# Chlamydomonas reinhardtii Protein translocase subunit SecA (CHLRE_12g517900v5)

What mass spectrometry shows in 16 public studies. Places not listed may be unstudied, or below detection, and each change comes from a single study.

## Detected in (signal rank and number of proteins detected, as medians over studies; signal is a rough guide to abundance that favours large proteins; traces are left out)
- cultured cells [no. 810 of 2400 (14 studies, middle half 680 to 1000)]

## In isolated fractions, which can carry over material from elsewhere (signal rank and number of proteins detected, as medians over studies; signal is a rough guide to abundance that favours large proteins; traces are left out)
- cultured cells, membranes [no. 340 of 1800 (1 study)]

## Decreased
- very low CO2 (24 h) vs high CO2, in CP12 deletion mutant, in Chlamydomonas reinhardtii CC-4349 cells grown photoautotrophically: 1.6× (n=6)

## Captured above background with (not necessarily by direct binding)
- uL5c-HA pull-down vs untagged control, both at 25 °C, in anti-HA pull-downs of plastid ribosomes (uL5c-HA) from Chlamydomonas reinhardtii CC-1690 cells vs anti-HA pull-downs from Chlamydomonas reinhardtii CC-1690 cells without HA-tagged protein: 400× (n=3)
- uL5c-HA pull-down vs untagged control, both after 15 min at 40 °C, in anti-HA pull-downs of plastid ribosomes (uL5c-HA) from Chlamydomonas reinhardtii CC-1690 cells vs anti-HA pull-downs from Chlamydomonas reinhardtii CC-1690 cells without HA-tagged protein: 17× (n=3)
- uL5c-HA pull-down vs untagged control, both after 180 min at 40 °C, in anti-HA pull-downs of plastid ribosomes (uL5c-HA) from Chlamydomonas reinhardtii CC-1690 cells vs anti-HA pull-downs from Chlamydomonas reinhardtii CC-1690 cells without HA-tagged protein: 47× (n=3)